## Gallus gallus YARS2 Tyrosine--tRNA ligase

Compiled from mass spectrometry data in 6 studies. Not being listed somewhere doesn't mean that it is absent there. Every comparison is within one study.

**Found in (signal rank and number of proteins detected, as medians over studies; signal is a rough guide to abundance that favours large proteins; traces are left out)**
- DT40 cells — #970 of 4100 (1 study)
- liver — #1400 of 5300 (1 study)
- chondrogenic micromass culture — #1800 of 5900 (1 study)
- midbrain — #2300 of 5800 (1 study)
- brain — #3800 of 6300 (1 study)

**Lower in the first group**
- day 6 vs day 1 of chondrogenic culture, in chondrogenic micromass cultures from chicken embryonic limb bud chondroprogenitor cells: 1.8-fold (n=3)

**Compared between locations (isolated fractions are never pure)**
- migrasomes (trypsin) vs cell body, in Gallus gallus embryo cells: 2-fold higher (n=2)